# Rattus norvegicus Golgi phosphoprotein 3-like (Golph3l)

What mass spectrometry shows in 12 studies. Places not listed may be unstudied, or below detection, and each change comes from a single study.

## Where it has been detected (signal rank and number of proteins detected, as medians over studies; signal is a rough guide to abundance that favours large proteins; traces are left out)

  INS-1 832/13 cells | rank 1700 of 3200 (1 study)
  submandibular gland | rank 2300 of 4700 (1 study)
  glomerulus | rank 3100 of 6200 (1 study)
  NR8383 cells | rank 3200 of 6000 (1 study)
  INS-1E cells | rank 4200 of 10000 (1 study)
  neurointermediate lobe of pituitary | rank 3800 of 7400 (2 studies, 3500 to 4100)
  heart primordium | rank 4000 of 7200 (1 study)
  kidney tubules | rank 3900 of 5900 (1 study)
  kidney | rank 4500 of 7600 (2 studies, 4300 to 4800)
  primitive heart tube | rank 4800 of 7100 (1 study)
  bone marrow mesenchymal stromal cells | rank 5100 of 7300 (1 study)

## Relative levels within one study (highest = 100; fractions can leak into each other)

  fractions of INS-1E cells: membranes 100, whole 83, cytoplasm 39, nucleus 27

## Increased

  ATG5 knockout vs wild type — rat PC12 cells (total cell lysate) — 1.6-fold (n=3)

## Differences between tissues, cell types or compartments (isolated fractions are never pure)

  cytoplasm vs total lysate — Rattus norvegicus INS-1E cells — 2.7-fold lower (n=3)
  nucleus vs total lysate — Rattus norvegicus INS-1E cells — 3.2-fold lower (n=3)